Yarrowia lipolytica LYS4 – Note:Similar to LYS4 Homoaconitase, mitochondrial (Yarrowia lipolytica (strain CLIB 122 / E 150))

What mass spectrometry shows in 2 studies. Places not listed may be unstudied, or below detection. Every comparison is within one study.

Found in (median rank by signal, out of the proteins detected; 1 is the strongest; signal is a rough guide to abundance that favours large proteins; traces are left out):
cultured cells  #620 of 4300 (2 studies, 600 to 630)

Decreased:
29 h vs 8 h, in Yarrowia lipolytica W29 cells in a time-course culture: 1.3x (n=2)
50 h vs 8 h, in Yarrowia lipolytica W29 cells in a time-course culture: 1.4x (n=3)